**Protein composition of human PH5CH-LTm hepatocyte-derived cells (1 to 421 of 7593)**

PH5CH-LTm is a derivative of the SV40 large T-immortalised human hepatocyte line PH5CH. Untreated cells were lysed and analysed by data-independent acquisition mass spectrometry within a panel of liver cell lines profiled to understand hepatitis E virus entry and integrin expression.

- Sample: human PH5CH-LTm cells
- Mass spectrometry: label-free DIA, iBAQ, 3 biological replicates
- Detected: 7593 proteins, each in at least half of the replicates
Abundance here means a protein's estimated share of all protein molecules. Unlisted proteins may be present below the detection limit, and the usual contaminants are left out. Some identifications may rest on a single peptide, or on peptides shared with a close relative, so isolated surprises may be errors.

| Symbol | Description | Share (%) |
| --- | --- | --- |
| H4C1 | Histone H4 | 13 |
| ACTB | Actin, cytoplasmic 1 | 7.1 |
| H3C15 | Histone H3.2 | 5.6 |
| EEF1A1 | Elongation factor 1-alpha 1 | 1.4 |
| ENO1 | Alpha-enolase | 1.2 |
| H1-4 | Histone H1.4 | 1.2 |
| TMSB4X | Thymosin beta-4 | 1.1 |
| GAPDH | Glyceraldehyde-3-phosphate dehydrogenase | 1 |
| TUBB4B | Tubulin beta-4B chain | 0.99 |
| PFN1 | Profilin-1 | 0.95 |
| ANXA2 | Annexin A2 | 0.93 |
| PTMA | Prothymosin alpha | 0.76 |
| HSP90AB1 | Heat shock protein HSP 90-beta | 0.74 |
| PRDX1 | Peroxiredoxin-1 | 0.73 |
| PPIA | Peptidyl-prolyl cis-trans isomerase A | 0.59 |
| TMSB10 | Thymosin beta-10 | 0.58 |
| RPLP2 | Large ribosomal subunit protein P2 | 0.55 |
| HSPA8 | Heat shock cognate 71 kDa protein | 0.51 |
| H1-5 | Histone H1.5 | 0.5 |
| CFL1 | Cofilin-1 | 0.49 |
| HSPE1 | 10 kDa heat shock protein, mitochondrial | 0.49 |
| NME2 | Nucleoside diphosphate kinase B | 0.47 |
| LDHA | L-lactate dehydrogenase A chain | 0.45 |
| PKM | Pyruvate kinase PKM | 0.45 |
| TUBA1B | Tubulin alpha-1B chain | 0.42 |
| RPS18 | Small ribosomal subunit protein uS13 | 0.41 |
| TUBB | Tubulin beta chain | 0.4 |
| TAGLN2 | Transgelin-2 | 0.4 |
| RPS14 | Small ribosomal subunit protein uS11 | 0.39 |
| NPM1 | Nucleophosmin | 0.38 |
| YWHAZ | 14-3-3 protein zeta/delta | 0.38 |
| RPS28 | Small ribosomal subunit protein eS28 | 0.38 |
| ALDOA | Fructose-bisphosphate aldolase A | 0.35 |
| RPS25 | Small ribosomal subunit protein eS25 | 0.35 |
| YWHAB | 14-3-3 protein beta/alpha | 0.35 |
| HSPB1 | Heat shock protein beta-1 | 0.35 |
| VIM | Vimentin | 0.35 |
| HNRNPA2B1 | Heterogeneous nuclear ribonucleoproteins A2/B1 | 0.34 |
| RPSA | Small ribosomal subunit protein uS2 | 0.32 |
| RPL13 | Large ribosomal subunit protein eL13 | 0.32 |
| RPS20 | Small ribosomal subunit protein uS10 | 0.31 |
| HSPD1 | 60 kDa heat shock protein, mitochondrial | 0.31 |
| TPI1 | Triosephosphate isomerase | 0.31 |
| HSPA5 | Endoplasmic reticulum chaperone BiP | 0.3 |
| RPL27 | Large ribosomal subunit protein eL27 | 0.29 |
| KRT8 | Keratin, type II cytoskeletal 8 | 0.29 |
| EEF1D | Elongation factor 1-delta | 0.29 |
| LGALS1 | Galectin-1 | 0.29 |
| RPS9 | Small ribosomal subunit protein uS4 | 0.28 |
| HNRNPK | Heterogeneous nuclear ribonucleoprotein K | 0.28 |
| RPL22 | Large ribosomal subunit protein eL22 | 0.28 |
| RPL6 | Large ribosomal subunit protein eL6 | 0.28 |
| NCL | Nucleolin | 0.26 |
| KRT18 | Keratin, type I cytoskeletal 18 | 0.26 |
| RPL36 | Large ribosomal subunit protein eL36 | 0.25 |
| RPL7 | Large ribosomal subunit protein uL30 | 0.25 |
| RPS3 | Small ribosomal subunit protein uS3 | 0.25 |
| RAN | GTP-binding nuclear protein Ran | 0.25 |
| RPL7A | Large ribosomal subunit protein eL8 | 0.24 |
| RPL12 | Large ribosomal subunit protein uL11 | 0.24 |
| HSP90AA1 | Heat shock protein HSP 90-alpha | 0.24 |
| RPL29 | Large ribosomal subunit protein eL29 | 0.23 |
| ANXA5 | Annexin A5 | 0.23 |
| ACTBL2 | Beta-actin-like protein 2 | 0.23 |
| TUBB2A | Tubulin beta-2A chain | 0.22 |
| H2AC20 | Histone H2A type 2-C | 0.22 |
| EIF5A | Eukaryotic translation initiation factor 5A-1 | 0.22 |
| CLIC1 | Chloride intracellular channel protein 1 | 0.22 |
| RPS13 | Small ribosomal subunit protein uS15 | 0.21 |
| RPL26 | Large ribosomal subunit protein uL24 | 0.21 |
| EIF4A1 | Eukaryotic initiation factor 4A-I | 0.21 |
| RPL10A | Large ribosomal subunit protein uL1 | 0.2 |
| RPS15A | Small ribosomal subunit protein uS8 | 0.2 |
| HNRNPA1 | Heterogeneous nuclear ribonucleoprotein A1 | 0.2 |
| PGAM1 | Phosphoglycerate mutase 1 | 0.2 |
| RPL18 | Large ribosomal subunit protein eL18 | 0.2 |
| PDIA3 | Protein disulfide-isomerase A3 | 0.19 |
| LDHB | L-lactate dehydrogenase B chain | 0.19 |
| RPS16 | Small ribosomal subunit protein uS9 | 0.19 |
| RPL4 | Large ribosomal subunit protein uL4 | 0.19 |
| RPL11 | Large ribosomal subunit protein uL5 | 0.19 |
| RPL31 | Large ribosomal subunit protein eL31 | 0.19 |
| RPL14 | Large ribosomal subunit protein eL14 | 0.19 |
| RPLP1 | Large ribosomal subunit protein P1 | 0.19 |
| POTEI | POTE ankyrin domain family member I | 0.18 |
| RPS3A | Small ribosomal subunit protein eS1 | 0.18 |
| RPS8 | Small ribosomal subunit protein eS8 | 0.18 |
| SLC25A5 | ADP/ATP translocase 2 | 0.18 |
| EEF1G | Elongation factor 1-gamma | 0.18 |
| HNRNPC | Heterogeneous nuclear ribonucleoproteins C1/C2 | 0.18 |
| MIF | Macrophage migration inhibitory factor | 0.18 |
| RPLP0 | Large ribosomal subunit protein uL10 | 0.18 |
| HSPA2 | Heat shock-related 70 kDa protein 2 | 0.18 |
| EEF2 | Elongation factor 2 | 0.17 |
| YWHAE | 14-3-3 protein epsilon | 0.17 |
| ENO2 | Gamma-enolase | 0.17 |
| RPL35A | Large ribosomal subunit protein eL33 | 0.17 |
| RPS4X | Small ribosomal subunit protein eS4, X isoform | 0.17 |
| RPL34 | Large ribosomal subunit protein eL34 | 0.17 |
| EEF1B2 | Elongation factor 1-beta | 0.17 |
| TKT | Transketolase | 0.16 |
| HSPA9 | Stress-70 protein, mitochondrial | 0.16 |
| TPM4 | Tropomyosin alpha-4 chain | 0.16 |
| RPL8 | Large ribosomal subunit protein uL2 | 0.16 |
| ATP5F1A | ATP synthase F(1) complex subunit alpha, mitochondrial | 0.16 |
| RPL23A | Large ribosomal subunit protein uL23 | 0.16 |
| RPL27A | Large ribosomal subunit protein uL15 | 0.16 |
| ATP5F1B | ATP synthase F(1) complex subunit beta, mitochondrial | 0.15 |
| RPS6 | Small ribosomal subunit protein eS6 | 0.15 |
| SRSF3 | Serine/arginine-rich splicing factor 3 | 0.15 |
| RPL13A | Large ribosomal subunit protein uL13 | 0.15 |
| PGK1 | Phosphoglycerate kinase 1 | 0.15 |
| FKBP1A | Peptidyl-prolyl cis-trans isomerase FKBP1A | 0.14 |
| RPS21 | Small ribosomal subunit protein eS21 | 0.14 |
| PRDX6 | Peroxiredoxin-6 | 0.14 |
| HMGB1 | High mobility group protein B1 | 0.14 |
| HNRNPD | Heterogeneous nuclear ribonucleoprotein D0 | 0.14 |
| RPS11 | Small ribosomal subunit protein uS17 | 0.14 |
| LMNA | Prelamin-A/C | 0.13 |
| SRSF1 | Serine/arginine-rich splicing factor 1 | 0.13 |
| RPL5 | Large ribosomal subunit protein uL18 | 0.13 |
| HSPA6 | Heat shock 70 kDa protein 6 | 0.13 |
| SET | Protein SET | 0.13 |
| HNRNPU | Heterogeneous nuclear ribonucleoprotein U | 0.13 |
| PCNA | Proliferating cell nuclear antigen | 0.12 |
| PPIB | Peptidyl-prolyl cis-trans isomerase B | 0.12 |
| SUMO2 | Small ubiquitin-related modifier 2 | 0.12 |
| S100A6 | Protein S100-A6 | 0.12 |
| PARK7 | Parkinson disease protein 7 | 0.12 |
| RPL35 | Large ribosomal subunit protein uL29 | 0.12 |
| MDH2 | Malate dehydrogenase, mitochondrial | 0.12 |
| RPS27L | Ribosomal protein eS27-like | 0.12 |
| SRSF2 | Serine/arginine-rich splicing factor 2 | 0.12 |
| STIP1 | Stress-induced-phosphoprotein 1 | 0.12 |
| RPS2 | Small ribosomal subunit protein uS5 | 0.11 |
| RPS10 | Small ribosomal subunit protein eS10 | 0.11 |
| PCBP2 | Poly(rC)-binding protein 2 | 0.11 |
| RPL23 | Large ribosomal subunit protein uL14 | 0.11 |
| ARHGDIA | Rho GDP-dissociation inhibitor 1 | 0.11 |
| KRT7 | Keratin, type II cytoskeletal 7 | 0.11 |
| SNRPD3 | Small nuclear ribonucleoprotein Sm D3 | 0.11 |
| NONO | Non-POU domain-containing octamer-binding protein | 0.11 |
| RACK1 | Small ribosomal subunit protein RACK1 | 0.11 |
| RPL15 | Large ribosomal subunit protein eL15 | 0.11 |
| RPL30 | Large ribosomal subunit protein eL30 | 0.11 |
| PEBP1 | Phosphatidylethanolamine-binding protein 1 | 0.11 |
| CALR | Calreticulin | 0.1 |
| H1-2 | Histone H1.2 | 0.1 |
| HNRNPH1 | Heterogeneous nuclear ribonucleoprotein H | 0.1 |
| LASP1 | LIM and SH3 domain protein 1 | 0.1 |
| GSTP1 | Glutathione S-transferase P | 0.1 |
| RPL38 | Large ribosomal subunit protein eL38 | 0.1 |
| UBE2V1 | Ubiquitin-conjugating enzyme E2 variant 1 | 0.099 |
| ST13 | Hsc70-interacting protein | 0.096 |
| RPS17 | Small ribosomal subunit protein eS17 | 0.094 |
| RPS12 | Small ribosomal subunit protein eS12 | 0.092 |
| XPNPEP3 | Xaa-Pro aminopeptidase 3 | 0.092 |
| MYL6 | Myosin light polypeptide 6 | 0.09 |
| RAC1 | Ras-related C3 botulinum toxin substrate 1 | 0.089 |
| RPS19 | Small ribosomal subunit protein eS19 | 0.088 |
| LRRC59 | Leucine-rich repeat-containing protein 59 | 0.088 |
| RPL19 | Large ribosomal subunit protein eL19 | 0.087 |
| RPS7 | Small ribosomal subunit protein eS7 | 0.087 |
| TXN | Thioredoxin | 0.087 |
| UBE2N | Ubiquitin-conjugating enzyme E2 N | 0.086 |
| SUB1 | Activated RNA polymerase II transcriptional coactivator p15 | 0.085 |
| DDX5 | Probable ATP-dependent RNA helicase DDX5 | 0.085 |
| AHCY | Adenosylhomocysteinase | 0.085 |
| ACTA2 | Actin, aortic smooth muscle | 0.084 |
| RPL17 | Large ribosomal subunit protein uL22 | 0.084 |
| HSP90B1 | Endoplasmin | 0.084 |
| RPS26 | Small ribosomal subunit protein eS26 | 0.083 |
| SNRPD2 | Small nuclear ribonucleoprotein Sm D2 | 0.083 |
| PHB1 | Prohibitin 1 | 0.083 |
| COTL1 | Coactosin-like protein | 0.08 |
| RAB1B | Ras-related protein Rab-1B | 0.079 |
| RPS5 | Small ribosomal subunit protein uS7 | 0.079 |
| CCT3 | T-complex protein 1 subunit gamma | 0.079 |
| PABPC1 | Polyadenylate-binding protein 1 | 0.078 |
| RDX | Radixin | 0.078 |
| TPT1 | Translationally-controlled tumor protein | 0.077 |
| PLA2G12B | Group XIIB secretory phospholipase A2-like protein | 0.077 |
| VCP | Transitional endoplasmic reticulum ATPase | 0.077 |
| CCT8 | T-complex protein 1 subunit theta | 0.076 |
| UCHL1 | Ubiquitin carboxyl-terminal hydrolase isozyme L1 | 0.075 |
| SRSF7 | Serine/arginine-rich splicing factor 7 | 0.075 |
| ACTN1 | Alpha-actinin-1 | 0.075 |
| SSBP1 | Single-stranded DNA-binding protein, mitochondrial | 0.074 |
| PA2G4 | Proliferation-associated protein 2G4 | 0.074 |
| RPS15 | Small ribosomal subunit protein uS19 | 0.073 |
| ANP32B | Acidic leucine-rich nuclear phosphoprotein 32 family member B | 0.073 |
| HNRNPM | Heterogeneous nuclear ribonucleoprotein M | 0.072 |
| RPL10 | Large ribosomal subunit protein uL16 | 0.071 |
| VDAC1 | Non-selective voltage-gated ion channel VDAC1 | 0.07 |
| YBX1 | Y-box-binding protein 1 | 0.069 |
| ARF3 | ADP-ribosylation factor 3 | 0.069 |
| RPL28 | Large ribosomal subunit protein eL28 | 0.069 |
| H3-7 | Histone H3-7 | 0.068 |
| HMGB3 | High mobility group protein B3 | 0.068 |
| RPL24 | Large ribosomal subunit protein eL24 | 0.067 |
| SNRPE | Small nuclear ribonucleoprotein E | 0.067 |
| CCT2 | T-complex protein 1 subunit beta | 0.067 |
| PHB2 | Prohibitin-2 | 0.067 |
| RHOA | Transforming protein RhoA | 0.066 |
| CAPZA1 | F-actin-capping protein subunit alpha-1 | 0.066 |
| STMN1 | Stathmin | 0.066 |
| RPL21 | Large ribosomal subunit protein eL21 | 0.066 |
| PDIA6 | Protein disulfide-isomerase A6 | 0.065 |
| XRCC6 | X-ray repair cross-complementing protein 6 | 0.065 |
| HINT1 | Adenosine 5'-monophosphoramidase HINT1 | 0.065 |
| FLNA | Filamin-A | 0.065 |
| MYL6B | Myosin light chain 6B | 0.064 |
| P4HB | Protein disulfide-isomerase | 0.064 |
| YWHAQ | 14-3-3 protein theta | 0.064 |
| RAB7A | Ras-related protein Rab-7a | 0.064 |
| PAICS | Bifunctional phosphoribosylaminoimidazole carboxylase/phosphoribosylaminoimidazole succinocarboxamide synthetase | 0.064 |
| SFPQ | Splicing factor, proline- and glutamine-rich | 0.063 |
| RPL3 | Large ribosomal subunit protein uL3 | 0.063 |
| LSM3 | U6 snRNA-associated Sm-like protein LSm3 | 0.063 |
| CCT4 | T-complex protein 1 subunit delta | 0.062 |
| KPNA2 | Importin subunit alpha-1 | 0.062 |
| GSTO1 | Glutathione S-transferase omega-1 | 0.062 |
| AKR1B1 | Aldo-keto reductase family 1 member B1 | 0.061 |
| ANXA1 | Annexin A1 | 0.061 |
| PKLR | Pyruvate kinase PKLR | 0.061 |
| ARPC4 | Actin-related protein 2/3 complex subunit 4 | 0.06 |
| FUS | RNA-binding protein FUS | 0.06 |
| NAP1L1 | Nucleosome assembly protein 1-like 1 | 0.06 |
| PSMA7 | Proteasome subunit alpha type-7 | 0.06 |
| PRKCSH | Glucosidase 2 subunit beta | 0.06 |
| VDAC2 | Non-selective voltage-gated ion channel VDAC2 | 0.06 |
| SRSF6 | Serine/arginine-rich splicing factor 6 | 0.06 |
| CS | Citrate synthase, mitochondrial | 0.06 |
| TUFM | Elongation factor Tu, mitochondrial | 0.06 |
| ERP29 | Endoplasmic reticulum resident protein 29 | 0.059 |
| RPS29 | Small ribosomal subunit protein uS14 | 0.059 |
| CDC37 | Hsp90 co-chaperone Cdc37 | 0.059 |
| PCBP1 | Poly(rC)-binding protein 1 | 0.059 |
| CACYBP | Calcyclin-binding protein | 0.058 |
| ILF3 | Interleukin enhancer-binding factor 3 | 0.058 |
| RPS24 | Small ribosomal subunit protein eS24 | 0.058 |
| RPS23 | Small ribosomal subunit protein uS12 | 0.057 |
| H1-0 | Histone H1.0 | 0.056 |
| FUBP1 | Far upstream element-binding protein 1 | 0.056 |
| YWHAG | 14-3-3 protein gamma | 0.056 |
| RPL9 | Large ribosomal subunit protein uL6 | 0.055 |
| TMPO | Lamina-associated polypeptide 2, isoforms beta/gamma | 0.054 |
| SLC25A3 | Solute carrier family 25 member 3 | 0.054 |
| RANBP1 | Ran-specific GTPase-activating protein | 0.054 |
| MSN | Moesin | 0.054 |
| PSMA1 | Proteasome subunit alpha type-1 | 0.054 |
| MYH9 | Myosin-9 | 0.054 |
| GLO1 | Lactoylglutathione lyase | 0.054 |
| FABP5 | Fatty acid-binding protein 5 | 0.054 |
| PTBP1 | Polypyrimidine tract-binding protein 1 | 0.053 |
| CCT6A | T-complex protein 1 subunit zeta | 0.053 |
| EIF2S1 | Eukaryotic translation initiation factor 2 subunit 1 | 0.053 |
| TPM1 | Tropomyosin alpha-1 chain | 0.053 |
| RAB11A | Ras-related protein Rab-11A | 0.052 |
| ANP32A | Acidic leucine-rich nuclear phosphoprotein 32 family member A | 0.051 |
| CBX3 | Chromobox protein homolog 3 | 0.051 |
| DDX39B | Spliceosome RNA helicase DDX39B | 0.051 |
| PDCD5 | Programmed cell death protein 5 | 0.05 |
| SLC3A2 | Amino acid transporter heavy chain SLC3A2 | 0.05 |
| PRDX3 | Thioredoxin-dependent peroxide reductase, mitochondrial | 0.05 |
| TALDO1 | Transaldolase | 0.05 |
| SYNCRIP | Heterogeneous nuclear ribonucleoprotein Q | 0.05 |
| PRDX2 | Peroxiredoxin-2 | 0.049 |
| ELAVL1 | ELAV-like protein 1 | 0.049 |
| CAPZB | F-actin-capping protein subunit beta | 0.048 |
| EIF6 | Eukaryotic translation initiation factor 6 | 0.048 |
| TCP1 | T-complex protein 1 subunit alpha | 0.048 |
| KRT19 | Keratin, type I cytoskeletal 19 | 0.048 |
| VAT1 | Synaptic vesicle membrane protein VAT-1 homolog | 0.048 |
| PHGDH | D-3-phosphoglycerate dehydrogenase | 0.048 |
| MACROH2A1 | Core histone macro-H2A.1 | 0.047 |
| PGLS | 6-phosphogluconolactonase | 0.047 |
| PCBD1 | Pterin-4-alpha-carbinolamine dehydratase | 0.047 |
| MDH1 | Malate dehydrogenase, cytoplasmic | 0.047 |
| EIF4H | Eukaryotic translation initiation factor 4H | 0.047 |
| G3BP1 | Ras GTPase-activating protein-binding protein 1 | 0.046 |
| TRIM28 | Transcription intermediary factor 1-beta | 0.046 |
| RPL36AL | Ribosomal protein eL42-like | 0.046 |
| GPI | Glucose-6-phosphate isomerase | 0.046 |
| ATP5MG | ATP synthase F(0) complex subunit g, mitochondrial | 0.046 |
| CAP1 | Adenylyl cyclase-associated protein 1 | 0.046 |
| PSME1 | Proteasome activator complex subunit 1 | 0.046 |
| SH3BGRL3 | SH3 domain-binding glutamic acid-rich-like protein 3 | 0.046 |
| UBA1 | Ubiquitin-like modifier-activating enzyme 1 | 0.045 |
| CUTA | Protein CutA | 0.045 |
| PDLIM1 | PDZ and LIM domain protein 1 | 0.045 |
| PRDX5 | Peroxiredoxin-5, mitochondrial | 0.045 |
| ACTG1 | Actin, cytoplasmic 2 | 0.045 |
| HSP90B2P | Putative endoplasmin-like protein | 0.045 |
| PGD | 6-phosphogluconate dehydrogenase, decarboxylating | 0.045 |
| HMGA1 | High mobility group protein HMG-I/HMG-Y | 0.045 |
| RPL18A | Large ribosomal subunit protein eL20 | 0.044 |
| NUTF2 | Nuclear transport factor 2 | 0.044 |
| FEN1 | Flap endonuclease 1 | 0.044 |
| SOD1 | Superoxide dismutase [Cu-Zn] | 0.043 |
| MTHFD1 | C-1-tetrahydrofolate synthase, cytoplasmic | 0.043 |
| CYCS | Cytochrome c | 0.043 |
| TXNDC17 | Thioredoxin domain-containing protein 17 | 0.043 |
| TBCA | Tubulin-specific chaperone A | 0.042 |
| SNRNP70 | U1 small nuclear ribonucleoprotein 70 kDa | 0.042 |
| HSPA4 | Heat shock 70 kDa protein 4 | 0.042 |
| KPNB1 | Importin subunit beta-1 | 0.042 |
| EZR | Ezrin | 0.042 |
| PSMA5 | Proteasome subunit alpha type-5 | 0.042 |
| SARNP | SAP domain-containing ribonucleoprotein | 0.042 |
| CCT7 | T-complex protein 1 subunit eta | 0.041 |
| HNRNPA3 | Heterogeneous nuclear ribonucleoprotein A3 | 0.041 |
| PTGES3 | Prostaglandin E synthase 3 | 0.041 |
| RBMX | RNA-binding motif protein, X chromosome | 0.041 |
| TUBB1 | Tubulin beta-1 chain | 0.041 |
| SHMT2 | Serine hydroxymethyltransferase, mitochondrial | 0.041 |
| DUT | Deoxyuridine 5'-triphosphate nucleotidohydrolase, mitochondrial | 0.04 |
| HNRNPF | Heterogeneous nuclear ribonucleoprotein F | 0.04 |
| RPS27 | Small ribosomal subunit protein eS27 | 0.04 |
| FAU | Ubiquitin-like FUBI-ribosomal protein eS30 fusion protein | 0.04 |
| FLNC | Filamin-C | 0.04 |
| TUBB6 | Tubulin beta-6 chain | 0.04 |
| ATIC | Bifunctional purine biosynthesis protein ATIC | 0.039 |
| ERH | Enhancer of rudimentary homolog | 0.039 |
| MTPN | Myotrophin | 0.039 |
| USP14 | Ubiquitin carboxyl-terminal hydrolase 14 | 0.039 |
| ILF2 | Interleukin enhancer-binding factor 2 | 0.039 |
| PDIA4 | Protein disulfide-isomerase A4 | 0.039 |
| DDX3X | ATP-dependent RNA helicase DDX3X | 0.039 |
| CTSD | Cathepsin D | 0.039 |
| CTTN | Src substrate cortactin | 0.038 |
| TAX1BP3 | Tax1-binding protein 3 | 0.038 |
| COX5B | Cytochrome c oxidase subunit 5B, mitochondrial | 0.038 |
| ATP5PO | ATP synthase peripheral stalk subunit OSCP, mitochondrial | 0.038 |
| HNRNPDL | Heterogeneous nuclear ribonucleoprotein D-like | 0.038 |
| PSMA4 | Proteasome subunit alpha type-4 | 0.037 |
| HNRNPL | Heterogeneous nuclear ribonucleoprotein L | 0.037 |
| HSD17B10 | 3-hydroxyacyl-CoA dehydrogenase type-2 | 0.037 |
| COX4I1 | Cytochrome c oxidase subunit 4 isoform 1, mitochondrial | 0.037 |
| EFTUD2 | 116 kDa U5 small nuclear ribonucleoprotein component | 0.037 |
| RAD23B | UV excision repair protein RAD23 homolog B | 0.037 |
| ITGB1 | Integrin beta-1 | 0.037 |
| HMGB2 | High mobility group protein B2 | 0.036 |
| MAPRE1 | Microtubule-associated protein RP/EB family member 1 | 0.035 |
| RBBP4 | Histone-binding protein RBBP4 | 0.035 |
| PDAP1 | 28 kDa heat- and acid-stable phosphoprotein | 0.035 |
| CLTC | Clathrin heavy chain 1 | 0.035 |
| ALDOC | Fructose-bisphosphate aldolase C | 0.035 |
| CNN3 | Calponin-3 | 0.035 |
| EIF2S3 | Eukaryotic translation initiation factor 2 subunit 3 | 0.035 |
| HSPH1 | Heat shock protein 105 kDa | 0.035 |
| IMPDH2 | Inosine-5'-monophosphate dehydrogenase 2 | 0.035 |
| SND1 | Staphylococcal nuclease domain-containing protein 1 | 0.035 |
| SRP9 | Signal recognition particle 9 kDa protein | 0.035 |
| RPL32 | Large ribosomal subunit protein eL32 | 0.035 |
| YWHAH | 14-3-3 protein eta | 0.034 |
| GDI2 | Rab GDP dissociation inhibitor beta | 0.034 |
| EIF4B | Eukaryotic translation initiation factor 4B | 0.034 |
| S100A11 | Protein S100-A11 | 0.034 |
| NQO1 | NAD(P)H dehydrogenase [quinone] 1 | 0.034 |
| XRCC5 | X-ray repair cross-complementing protein 5 | 0.034 |
| TCEA1 | Transcription elongation factor A protein 1 | 0.034 |
| LMNB1 | Lamin-B1 | 0.034 |
| ACTN4 | Alpha-actinin-4 | 0.034 |
| ARPC3 | Actin-related protein 2/3 complex subunit 3 | 0.034 |
| DHX9 | ATP-dependent RNA helicase A | 0.033 |
| TYMS | Thymidylate synthase | 0.033 |
| BANF1 | Barrier-to-autointegration factor | 0.033 |
| RAP1B | Ras-related protein Rap-1b | 0.033 |
| RUVBL1 | RuvB-like 1 | 0.033 |
| GOT2 | Aspartate aminotransferase, mitochondrial | 0.033 |
| CALU | Calumenin | 0.033 |
| CCT5 | T-complex protein 1 subunit epsilon | 0.033 |
| CSE1L | Exportin-2 | 0.033 |
| NAP1L4 | Nucleosome assembly protein 1-like 4 | 0.033 |
| PSMB6 | Proteasome subunit beta type-6 | 0.033 |
| RUVBL2 | RuvB-like 2 | 0.033 |
| RPN1 | Dolichyl-diphosphooligosaccharide--protein glycosyltransferase subunit 1 | 0.033 |
| EIF3G | Eukaryotic translation initiation factor 3 subunit G | 0.033 |
| CANX | Calnexin | 0.032 |
| ZYX | Zyxin | 0.032 |
| ATP1A1 | Sodium/potassium-transporting ATPase subunit alpha-1 | 0.032 |
| LMNB2 | Lamin-B2 | 0.032 |
| MATR3 | Matrin-3 | 0.032 |
| DYNLRB2 | Dynein light chain roadblock-type 2 | 0.032 |
| PUF60 | Poly(U)-binding-splicing factor PUF60 | 0.032 |
| TARS1 | Threonine--tRNA ligase 1, cytoplasmic | 0.032 |
| SNRPD1 | Small nuclear ribonucleoprotein Sm D1 | 0.031 |
| MAT2A | S-adenosylmethionine synthase isoform type-2 | 0.031 |
| WDR1 | WD repeat-containing protein 1 | 0.031 |
| DSTN | Destrin | 0.031 |
| NEDD8 | Ubiquitin-like protein NEDD8 | 0.031 |
| SERBP1 | SERPINE1 mRNA-binding protein 1 | 0.031 |
| PPP2R1A | Serine/threonine-protein phosphatase 2A 65 kDa regulatory subunit A alpha isoform | 0.031 |
| CREB1 | Cyclic AMP-responsive element-binding protein 1 | 0.03 |
| ACTR3 | Actin-related protein 3 | 0.03 |
| BUB3 | Mitotic checkpoint protein BUB3 | 0.03 |
| SEPTIN2 | Septin-2 | 0.03 |
| ELOC | Elongin-C | 0.03 |
| PPA1 | Inorganic pyrophosphatase | 0.03 |
| HNRNPH3 | Heterogeneous nuclear ribonucleoprotein H3 | 0.029 |
| TPM3 | Tropomyosin alpha-3 chain | 0.029 |
| PGRMC2 | Membrane-associated progesterone receptor component 2 | 0.029 |
| FASN | Fatty acid synthase | 0.029 |
| CLTA | Clathrin light chain A | 0.029 |
| DDX21 | Nucleolar RNA helicase 2 | 0.029 |
| TXNDC5 | Thioredoxin domain-containing protein 5 | 0.029 |
| FKBP4 | Peptidyl-prolyl cis-trans isomerase FKBP4 | 0.028 |
| APRT | Adenine phosphoribosyltransferase | 0.028 |
| ATP5ME | ATP synthase F(0) complex subunit e, mitochondrial | 0.028 |
| EIF3A | Eukaryotic translation initiation factor 3 subunit A | 0.028 |
| HNRNPAB | Heterogeneous nuclear ribonucleoprotein A/B | 0.028 |
| ETFB | Electron transfer flavoprotein subunit beta | 0.028 |
| S100A10 | Protein S100-A10 | 0.028 |
| PSME3 | Proteasome activator complex subunit 3 | 0.028 |
| ACLY | ATP-citrate synthase | 0.028 |
| EIF4A3 | Eukaryotic initiation factor 4A-III | 0.028 |
| RBM14 | RNA-binding protein 14 | 0.028 |
| GANAB | Neutral alpha-glucosidase AB | 0.027 |
| ALYREF | THO complex subunit 4 | 0.027 |
| PSMD11 | 26S proteasome non-ATPase regulatory subunit 11 | 0.027 |

Histones, actin and the actin-sequestering thymosins beta-4 and beta-10 are among the most abundant proteins, alongside glycolytic enzymes and ribosomal proteins. Keratin 8 ranks lower than vimentin.